== Mus musculus Pdc (Phosducin) ==

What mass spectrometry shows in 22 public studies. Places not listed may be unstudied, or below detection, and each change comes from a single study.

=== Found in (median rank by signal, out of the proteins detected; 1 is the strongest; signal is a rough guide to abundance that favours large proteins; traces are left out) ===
* neural retina	rank 48 of 6200 (2 studies, 46 to 51)
* rod photoreceptors	rank 45 of 1100 (1 study)
* retina	rank 92 of 3000 (16 studies, middle half 50 to 130)
* cone photoreceptors	rank 380 of 1100 (1 study)
* thoracic aorta	rank 4600 of 7900 (1 study)

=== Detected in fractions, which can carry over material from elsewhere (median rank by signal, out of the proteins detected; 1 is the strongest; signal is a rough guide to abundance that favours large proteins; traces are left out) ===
* retina photoreceptor segments, photoreceptor segments	rank 40 of 3000 (1 study)
* retina outer nuclear layer, outer nuclear layer	rank 56 of 3200 (1 study)
* retina, membranes	rank 550 of 2600 (2 studies, 100 to 1000)

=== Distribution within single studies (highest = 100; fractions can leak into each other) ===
* rod photoreceptors 100, retina 14, cone photoreceptors 10

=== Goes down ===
* rd10 (vehicle-treated) vs normal C57BL/6J [neural retina of mice at postnatal day 18]: 1.7-fold (n=4)
* AdipoR1 knockout vs wild type [neural retina of mice]: 2.7-fold (n=6)
* rd10 retinal degeneration vs wild type, both dark-reared [retina of dark-reared C57BL/6J mice at about postnatal day 37]: 2-fold (n=4)
* rd10 retinal degeneration vs wild type [retinas of young adult C57BL/6J mice raised in the dark until P28 then in cyclic light]: 15-fold (n=6)

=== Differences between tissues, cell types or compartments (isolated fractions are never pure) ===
* outer nuclear layer vs photoreceptor segments, in control mice [Mus musculus]: 1.7-fold lower (n=6)